Stat1 (Signal transducer and activator of transcription) in Cricetulus griseus [G3I9F9]

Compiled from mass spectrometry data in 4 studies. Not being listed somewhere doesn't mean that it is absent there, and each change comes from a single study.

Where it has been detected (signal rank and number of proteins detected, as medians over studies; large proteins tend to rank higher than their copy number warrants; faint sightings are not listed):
- CHO-K1 cells — no. 940 of 4400 (3 studies, 510 to 1500)
- CHO cells — no. 680 of 1200 (1 study)
- CHO-K1GS cells — no. 3000 of 4700 (1 study)

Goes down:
- CHO DP-12 cells in fed-batch suspension culture, day 6 | concentrated feed (hyperosmolality) vs control medium addition, day 6 | 2.9× (n=4)
- CHO DP-12 cells in fed-batch suspension culture, day 8 | concentrated feed (hyperosmolality) vs control medium addition, day 8 | quantified only in control day 8 (n=4)